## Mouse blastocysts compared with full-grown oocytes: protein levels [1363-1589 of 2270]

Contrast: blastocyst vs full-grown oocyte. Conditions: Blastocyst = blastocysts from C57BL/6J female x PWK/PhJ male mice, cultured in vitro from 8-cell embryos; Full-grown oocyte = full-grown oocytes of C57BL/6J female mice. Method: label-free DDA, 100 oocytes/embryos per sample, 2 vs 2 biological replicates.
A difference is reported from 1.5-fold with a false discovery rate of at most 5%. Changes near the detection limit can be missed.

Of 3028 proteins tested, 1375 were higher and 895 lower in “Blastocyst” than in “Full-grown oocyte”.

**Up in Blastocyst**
Small ribosomal subunit protein mS29 (Dap3): 3.2x, 2/2 agree; Signal recognition particle receptor subunit alpha (Srpra): 3.2x, 2/2 agree; Alanine--tRNA ligase, cytoplasmic (Aars1): 3.2x, 2/2 agree; Choline transporter-like protein 1 (Slc44a1): 3.2x, 2/2 agree; Eukaryotic translation initiation factor 2A (Eif2a): 3.2x, 2/2 agree; Cap-specific mRNA (nucleoside-2'-O-)-methyltransferase 1 (Cmtr1): 3.2x, 2/2 agree; Transcriptional regulator QRICH1 (Qrich1): 3.2x, 2/2 agree; ATP-binding cassette sub-family E member 1 (Abce1): 3.2x, 2/2 agree; Serine/threonine-protein phosphatase 6 regulatory subunit 3 (Ppp6r3): 3.2x, 2/2 agree; Serine/threonine-protein phosphatase PP1-beta catalytic subunit (Ppp1cb): 3.2x, 2/2 agree.
Protein arginine N-methyltransferase 3 (Prmt3): 3.2x, 2/2 agree; Translocon-associated protein subunit alpha (Ssr1): 3.2x, 2/2 agree; Methylthioribose-1-phosphate isomerase (Mri1): 3.2x, 2/2 agree; Eukaryotic translation initiation factor 4E type 2 (Eif4e2): 3.2x, 2/2 agree; LRP chaperone MESD (Mesd): 3.2x, 2/2 agree; Nuclear pore complex protein Nup155 (Nup155): 3.1x, 2/2 agree; Sickle tail protein (Skt): 3.1x, 2/2 agree; Eukaryotic translation initiation factor 3 subunit E (Eif3e): 3.1x, 2/2 agree; Protein canopy homolog 2 (Cnpy2): 3.1x, 2/2 agree; Small ribosomal subunit protein eS12 (Rps12): 3.1x, 2/2 agree.
Importin-11 (Ipo11): 3.1x, 2/2 agree; Chromobox protein homolog 1 (Cbx1): 3.1x, 2/2 agree; Nuclear pore complex protein Nup160 (Nup160): 3.1x, 2/2 agree; Small ribosomal subunit protein uS12 (Rps23): 3.1x, 2/2 agree; SAP30-binding protein (Sap30bp): 3.1x, 2/2 agree; Small ribosomal subunit protein eS10 (Rps10): 3.1x, 2/2 agree; Adenylyl cyclase-associated protein 1 (Cap1): 3.1x, 2/2 agree; Eukaryotic translation initiation factor 3 subunit F (Eif3f): 3.1x, 2/2 agree; Ensconsin (Map7): 3.1x, 2/2 agree; Ribonucleoside-diphosphate reductase large subunit (Rrm1): 3.1x, 2/2 agree.
E3 ubiquitin-protein ligase TRIP12 (Trip12): 3.1x, 2/2 agree; Peroxisomal carnitine O-octanoyltransferase (Crot): 3.1x, 2/2 agree; Histone-binding protein RBBP7 (Rbbp7): 3.1x, 2/2 agree; Small ribosomal subunit protein uS5 (Rps2): 3.1x, 2/2 agree; Eukaryotic initiation factor 4A-II (Eif4a2): 3x, 2/2 agree; THO complex subunit 3 (Thoc3): 3x, 2/2 agree; Peroxiredoxin-6 (Prdx6): 3x, 2/2 agree; Protein phosphatase 1A (Ppm1a): 3x, 2/2 agree; Uridine 5'-monophosphate synthase (Umps): 3x, 2/2 agree; Bifunctional purine biosynthesis protein ATIC (Atic): 3x, 2/2 agree.
ATP synthase peripheral stalk subunit OSCP, mitochondrial (Atp5po): 3x, 2/2 agree; Ribosome-binding protein 1 (Rrbp1): 3x, 2/2 agree; Large ribosomal subunit protein bL12m (Mrpl12): 2.9x, 2/2 agree; Exportin-5 (Xpo5): 2.9x, 2/2 agree; Nascent polypeptide-associated complex subunit alpha (Naca): 2.9x, 2/2 agree; Replication factor C subunit 5 (Rfc5): 2.9x, 2/2 agree; Eukaryotic translation initiation factor 3 subunit B (Eif3b): 2.9x, 2/2 agree; FACT complex subunit SSRP1 (Ssrp1): 2.9x, 2/2 agree; Eukaryotic translation initiation factor 3 subunit H (Eif3h): 2.9x, 2/2 agree; Aconitate hydratase, mitochondrial (Aco2): 2.8x, 2/2 agree.
Eukaryotic translation initiation factor 1 (Eif1): 2.8x, 2/2 agree; Phenylalanine--tRNA ligase beta subunit (Farsb): 2.8x, 2/2 agree; ADP-ribosylation factor GTPase-activating protein 2 (Arfgap2): 2.8x, 2/2 agree; Serine/threonine-protein kinase PAK 2 (Pak2): 2.8x, 2/2 agree; Polyadenylate-binding protein 1 (Pabpc1): 2.8x, 2/2 agree; Lupus La protein homolog (Ssb): 2.8x, 2/2 agree; Nuclear pore complex protein Nup88 (Nup88): 2.8x, 2/2 agree; ATP-dependent Clp protease proteolytic subunit, mitochondrial (Clpp): 2.8x, 2/2 agree; Scaffold attachment factor B1 (Safb): 2.8x, 2/2 agree; Protein timeless homolog (Timeless): 2.8x, 2/2 agree.
Transducin beta-like protein 2 (Tbl2): 2.7x, 2/2 agree; Src substrate cortactin (Cttn): 2.7x, 2/2 agree; FACT complex subunit SPT16 (Supt16h): 2.7x, 2/2 agree; Ras GTPase-activating-like protein IQGAP1 (Iqgap1): 2.7x, 2/2 agree; ATP synthase F(0) complex subunit f, mitochondrial (Atp5mf): 2.7x, 2/2 agree; Acidic leucine-rich nuclear phosphoprotein 32 family member B (Anp32b): 2.7x, 2/2 agree; Tropomodulin-3 (Tmod3): 2.7x, 2/2 agree; Protein FAM234A (Fam234a): 2.7x, 2/2 agree; Microtubule-associated protein RP/EB family member 1 (Mapre1): 2.7x, 2/2 agree; Mitotic checkpoint protein BUB3 (Bub3): 2.7x, 2/2 agree.
Asparagine--tRNA ligase, cytoplasmic (Nars1): 2.7x, 2/2 agree; Protein argonaute-2 (Ago2): 2.7x, 2/2 agree; Interleukin enhancer-binding factor 2 (Ilf2): 2.7x, 2/2 agree; Isochorismatase domain-containing protein 1 (Isoc1): 2.6x, 2/2 agree; Cytosolic Fe-S cluster assembly factor NUBP1 (Nubp1): 2.6x, 2/2 agree; Nicotinamide phosphoribosyltransferase (Nampt): 2.6x, 2/2 agree.

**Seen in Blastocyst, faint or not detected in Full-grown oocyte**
E3 ubiquitin-protein ligase RNF213 (Rnf213): 2/2 replicates; Microfibrillar-associated protein 1B (Mfap1b/Mfap1a): 2/2 replicates; Large ribosomal subunit protein bL19m (Mrpl19): 2/2 replicates; MORF4 family-associated protein 1 (Mrfap1): 2/2 replicates; SWI/SNF-related matrix-associated actin-dependent regulator of chromatin subfamily D member 2 (Smarcd2): 2/2 replicates; BUB3-interacting and GLEBS motif-containing protein ZNF207 (Znf207): 2/2 replicates; Metalloreductase STEAP3 (Steap3): 2/2 replicates; Legumain (Lgmn): 2/2 replicates; SCY1-like protein 2 (Scyl2): 2/2 replicates; tRNA-dihydrouridine(47) synthase [NAD(P)(+)]-like (Dus3l): 2/2 replicates; Negative elongation factor D (Nelfcd): 2/2 replicates; Activity-dependent neuroprotector homeobox protein (Adnp): 2/2 replicates; Large ribosomal subunit protein mL41 (Mrpl41): 2/2 replicates; SAFB-like transcription modulator (Sltm): 2/2 replicates; Lymphocyte-specific helicase (Hells): 2/2 replicates.
Glutathione S-transferase P 2 (Gstp2): 2/2 replicates; Glutaminase kidney isoform, mitochondrial (Gls): 2/2 replicates; Ataxin-2 (Atxn2): 2/2 replicates; DnaJ homolog subfamily C member 21 (Dnajc21): 2/2 replicates; Protein PML (Pml): 2/2 replicates; tRNA N6-adenosine threonylcarbamoyltransferase (Osgep): 2/2 replicates; Zinc finger CCCH domain-containing protein 4 (Zc3h4): 2/2 replicates; RNA-binding protein 34 (Rbm34): 2/2 replicates; Lysosomal thioesterase PPT2 (Ppt2): 2/2 replicates; CDK-activating kinase assembly factor MAT1 (Mnat1): 2/2 replicates; Excitatory amino acid transporter 3 (Slc1a1): 2/2 replicates; Signal recognition particle 19 kDa protein (Srp19): 2/2 replicates; NHS-like protein 3 (Nhsl3): 2/2 replicates; Tyrosine-protein phosphatase non-receptor type 2 (Ptpn2): 2/2 replicates; Lymphokine-activated killer T-cell-originated protein kinase (Pbk): 2/2 replicates.
CCAAT/enhancer-binding protein zeta (Cebpz): 2/2 replicates; Very-long-chain 3-oxoacyl-CoA reductase (Hsd17b12): 2/2 replicates; Endoplasmic reticulum membrane protein complex subunit 7 (Emc7): 2/2 replicates; Claudin-7 (Cldn7): 2/2 replicates; Polyglutamine-binding protein 1 (Pqbp1): 2/2 replicates; Probable ATP-dependent RNA helicase DDX49 (Ddx49): 2/2 replicates; Coiled-coil domain-containing protein 43 (Ccdc43): 2/2 replicates; E3 ubiquitin-protein ligase UBR5 (Ubr5): 2/2 replicates; Epidermal growth factor receptor kinase substrate 8-like protein 2 (Eps8l2): 2/2 replicates; Cell cycle and apoptosis regulator protein 2 (Ccar2): 2/2 replicates; Guanine nucleotide-binding protein G(I)/G(S)/G(O) subunit gamma-2 (Gng2): 2/2 replicates; Phosphorylated adapter RNA export protein (Phax): 2/2 replicates; SWI/SNF-related matrix-associated actin-dependent regulator of chromatin subfamily D member 1 (Smarcd1): 2/2 replicates; Pleckstrin homology domain-containing family A member 7 (Plekha7): 2/2 replicates; Cathepsin Z (Ctsz): 2/2 replicates.
Phosphoenolpyruvate carboxykinase [GTP], mitochondrial (Pck2): 2/2 replicates; RNA-binding protein PNO1 (Pno1): 2/2 replicates; Transcription elongation factor SPT4-A (Supt4h1a/Supt4h1b): 2/2 replicates; Induced myeloid leukemia cell differentiation protein Mcl-1 homolog (Mcl1): 2/2 replicates; Disks large homolog 3 (Dlg3): 2/2 replicates; Transcription factor AP-2 gamma (Tfap2c): 2/2 replicates; tRNA (guanine(27)-N(2))-dimethyltransferase (Trmt1l): 2/2 replicates; Protein 4.1 (Epb41): 2/2 replicates; Calcium/calmodulin-dependent protein kinase type 1 (Camk1): 2/2 replicates; Cytoplasmic 60S subunit biogenesis factor ZNF622 (Znf622): 2/2 replicates; Small acidic protein (Smap): 2/2 replicates; Pseudouridylate synthase 1 homolog (Pus1): 2/2 replicates; Mitotic spindle assembly checkpoint protein MAD1 (Mad1l1): 2/2 replicates; Heme-binding protein 1 (Hebp1): 2/2 replicates; Small ribosomal subunit protein mS31 (Mrps31): 2/2 replicates.
Surfeit locus protein 6 (Surf6): 2/2 replicates; DENN domain-containing protein 10 (Dennd10): 2/2 replicates; Mortality factor 4-like protein 1 (Morf4l1): 2/2 replicates; Uncharacterized protein C1orf50 homolog (Q5EBG8): 2/2 replicates; Gap junction beta-3 protein (Gjb3): 2/2 replicates; Peflin (Pef1): 2/2 replicates; SURP and G-patch domain-containing protein 1 (Sugp1): 2/2 replicates; DNA-directed RNA polymerase I subunit RPA2 (Polr1b): 2/2 replicates; Nucleolar protein 10 (Nol10): 2/2 replicates; SH3 domain-containing protein 21 (Sh3d21): 2/2 replicates; Pre-mRNA-splicing factor ISY1 homolog (Isy1): 2/2 replicates; F-box only protein 6 (Fbxo6): 2/2 replicates; Low density lipoprotein receptor adapter protein 1 (Ldlrap1): 2/2 replicates; Targeting protein for Xklp2 (Tpx2): 2/2 replicates; Torsin-1A-interacting protein 2, isoform IFRG15 (Tor1aip2): 2/2 replicates.

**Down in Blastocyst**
Protein FAM107B (Fam107b): 2.9x, 2/2 agree; Ras-related protein Rab-14 (Rab14): 2.9x, 2/2 agree; Casein kinase I isoform alpha (Csnk1a1): 2.9x, 2/2 agree; DnaJ homolog subfamily A member 2 (Dnaja2): 2.9x, 2/2 agree; Cell death regulator Aven (Aven): 2.9x, 2/2 agree; Actin-related protein 2/3 complex subunit 5-like protein (Arpc5l): 2.9x, 2/2 agree; Prefoldin subunit 1 (Pfdn1): 2.9x, 2/2 agree; ADP-ribosylation factor-like protein 8B (Arl8b): 2.9x, 2/2 agree; Sorting nexin-12 (Snx12): 2.8x, 2/2 agree; COP9 signalosome complex subunit 7a (Cops7a): 2.8x, 2/2 agree; Cysteine desulfurase (Nfs1): 2.8x, 2/2 agree; Protein FAM114A2 (Fam114a2): 2.8x, 2/2 agree; Autophagy-related protein 2 homolog A (Atg2a): 2.8x, 2/2 agree; Glutaredoxin-1 (Glrx): 2.8x, 2/2 agree; WD repeat domain phosphoinositide-interacting protein 2 (Wipi2): 2.8x, 2/2 agree; Basigin (Bsg): 2.8x, 2/2 agree; ADP-ribosylation factor 5 (Arf5): 2.8x, 2/2 agree; Exopolyphosphatase PRUNE1 (Prune1): 2.8x, 2/2 agree; Jupiter microtubule associated homolog 2 (Jpt2): 2.8x, 2/2 agree; 14-3-3 protein epsilon (Ywhae): 2.8x, 2/2 agree; Sarcoplasmic/endoplasmic reticulum calcium ATPase 2 (Atp2a2): 2.8x, 2/2 agree; Ras-related protein Rab-10 (Rab10): 2.8x, 2/2 agree; La-related protein 4B (Larp4b): 2.8x, 2/2 agree; Protein kinase C and casein kinase substrate in neurons protein 2 (Pacsin2): 2.8x, 2/2 agree.
N-alpha-acetyltransferase 35, NatC auxiliary subunit (Naa35): 2.8x, 2/2 agree; Trafficking protein particle complex subunit 12 (Trappc12): 2.7x, 2/2 agree; COP9 signalosome complex subunit 7b (Cops7b): 2.7x, 2/2 agree; Nardilysin (Nrdc): 2.7x, 2/2 agree; Heme oxygenase 2 (Hmox2): 2.7x, 2/2 agree; Dolichyl-diphosphooligosaccharide--protein glycosyltransferase subunit STT3B (Stt3b): 2.7x, 2/2 agree; Nicastrin (Ncstn): 2.7x, 2/2 agree; Mitochondrial fission factor (Mff): 2.7x, 2/2 agree; KH homology domain-containing protein 1C (Khdc1c/Khdc1a): 2.7x, 2/2 agree; Protein disulfide-isomerase (P4hb): 2.7x, 2/2 agree; Ras-related protein Rab-11B (Rab11b): 2.7x, 2/2 agree; Acyl-protein thioesterase 1 (Lypla1): 2.7x, 2/2 agree; Cytoskeleton-associated protein 5 (Ckap5): 2.7x, 2/2 agree; NADP-dependent malic enzyme (Me1): 2.7x, 2/2 agree; Neurolysin, mitochondrial (Nln): 2.6x, 2/2 agree; Tyrosine-protein phosphatase non-receptor type 11 (Ptpn11): 2.6x, 2/2 agree; Ras-related protein Rab-2A (Rab2a/Rab2b): 2.6x, 2/2 agree; Ubiquitin carboxyl-terminal hydrolase isozyme L3 (Uchl3/Uchl4): 2.6x, 2/2 agree; Transmembrane emp24 domain-containing protein 2 (Tmed2): 2.6x, 2/2 agree; Annexin A6 (Anxa6): 2.6x, 2/2 agree; DnaJ homolog subfamily C member 9 (Dnajc9): 2.6x, 2/2 agree; Protein O-GlcNAcase (Oga): 2.6x, 2/2 agree; Translocation protein SEC63 homolog (Sec63): 2.6x, 2/2 agree; DnaJ homolog subfamily C member 3 (Dnajc3): 2.6x, 2/2 agree.
Protein LSM14 homolog A (Lsm14a): 2.6x, 2/2 agree; Tricarboxylate transport protein, mitochondrial (Slc25a1): 2.6x, 2/2 agree; Mediator of RNA polymerase II transcription subunit 28 (Med28): 2.6x, 2/2 agree; Alpha-enolase (Eno1): 2.6x, 2/2 agree; Developmental pluripotency-associated protein 5A (Dppa5a/Dppa5b): 2.6x, 2/2 agree; S-methyl-5'-thioadenosine phosphorylase (Mtap): 2.6x, 2/2 agree; Zinc finger protein-like 1 (Zfpl1): 2.6x, 2/2 agree; DNA-directed RNA polymerase II subunit RPB7 (Polr2g): 2.5x, 2/2 agree; Vesicle-associated membrane protein-associated protein B (Vapb): 2.5x, 2/2 agree; BolA-like protein 2 (Bola2): 2.5x, 2/2 agree; Cysteine and histidine-rich domain-containing protein 1 (Chordc1): 2.5x, 2/2 agree; Menin (Men1): 2.5x, 2/2 agree; Probable RNA polymerase II nuclear localization protein SLC7A6OS (Slc7a6os): 2.5x, 2/2 agree; Importin subunit alpha-1 (Kpna2): 2.5x, 2/2 agree; LanC-like protein 2 (Lancl2): 2.5x, 2/2 agree; Cullin-4B (Cul4b): 2.5x, 2/2 agree; Tubulin-folding cofactor B (Tbcb): 2.5x, 2/2 agree; ABC-type oligopeptide transporter ABCB9 (Abcb9): 2.5x, 2/2 agree; Adenylosuccinate lyase (Adsl): 2.5x, 2/2 agree; Lactadherin (Mfge8): 2.5x, 2/2 agree; Platelet-activating factor acetylhydrolase IB subunit alpha2 (Pafah1b2): 2.5x, 2/2 agree; Coiled-coil domain-containing protein 6 (Ccdc6): 2.5x, 2/2 agree; Fascin (Fscn1): 2.5x, 2/2 agree; Early endosome antigen 1 (Eea1): 2.4x, 2/2 agree.
Peroxiredoxin-5, mitochondrial (Prdx5): 2.4x, 2/2 agree; ATPase GET3 (Get3): 2.4x, 2/2 agree; MICOS complex subunit Mic25 (Chchd6): 2.4x, 2/2 agree; Microtubule-associated protein RP/EB family member 2 (Mapre2): 2.4x, 2/2 agree.